TAT3 – Probable aminotransferase TAT3, Arabidopsis thaliana

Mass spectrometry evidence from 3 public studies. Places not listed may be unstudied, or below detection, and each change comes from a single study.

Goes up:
* ciaf1-1 mutant vs wild type Col-0 — leaves of mature rosette of Arabidopsis thaliana — 2.1× (n=2)
* snap33-1 mutant vs wild type — 12-day-old Arabidopsis thaliana seedlings — 6.9× (n=3)

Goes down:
* pNHP2 line vs wild type — leaves of 28-day-old Arabidopsis thaliana plants — 1.8× (n=3)